## Trypanosoma cruzi TCDM_04657 (Mitochondrial processing peptidase alpha subunit)

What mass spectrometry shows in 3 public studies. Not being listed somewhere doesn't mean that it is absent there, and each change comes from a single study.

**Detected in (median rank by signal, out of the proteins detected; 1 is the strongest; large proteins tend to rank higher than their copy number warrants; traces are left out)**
- cultured cells (Trypanosoma cruzi with Rattus norvegicus) — #760 of 3100 (1 study)
- cultured cells — #840 of 3200 (3 studies, 420 to 1100)
- cultured cells — #1200 of 1900 (1 study)

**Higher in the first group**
- metacyclic trypomastigotes vs epimastigotes [Trypanosoma cruzi Sylvio X10 metacyclic trypomastigotes purified from culture vs Trypanosoma cruzi Sylvio X10 epimastigotes from axenic culture]: 1.5x (n=4)
- amastigotes vs epimastigotes [Trypanosoma cruzi Sylvio X10 amastigotes purified from infected H9-C2 cardiomyocyte cultures vs Trypanosoma cruzi Sylvio X10 epimastigotes from axenic culture]: 1.5x (n=4)